**uchl1.L, Ubiquitin carboxyl-terminal hydrolase in Xenopus laevis [A0A1L8HTQ5]**

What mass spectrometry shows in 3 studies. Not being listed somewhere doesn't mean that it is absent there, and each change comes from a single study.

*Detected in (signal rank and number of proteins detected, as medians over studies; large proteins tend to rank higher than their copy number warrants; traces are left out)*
- oocytes [rank 320 of 5100 (1 study)]
- D11 blastomere [rank 180 of 430 (1 study)]
- animal cap blastomeres [rank 400 of 740 (1 study)]

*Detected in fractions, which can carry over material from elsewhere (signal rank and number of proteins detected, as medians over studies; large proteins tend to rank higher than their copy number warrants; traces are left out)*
- D11 blastomere, aspirated subcellular portion [rank 280 of 1200 (1 study)]